# 28S ribosomal protein S10, mitochondrial (B4DP77), Homo sapiens

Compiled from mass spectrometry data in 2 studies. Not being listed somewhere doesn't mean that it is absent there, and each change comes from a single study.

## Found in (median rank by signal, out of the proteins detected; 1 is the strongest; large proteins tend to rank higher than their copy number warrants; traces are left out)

T24 cells | rank 3900 of 5700 (1 study)

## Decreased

HSV-1 infection 36 h vs 0 h — human gingival fibroblasts cultured in vitro — 3.8-fold (n=3)
HSV-1 infection 48 h vs 0 h — human gingival fibroblasts cultured in vitro — 2.2-fold (n=3)
HSV-1 infection 72 h vs 0 h — human gingival fibroblasts cultured in vitro — 3.2-fold (n=3)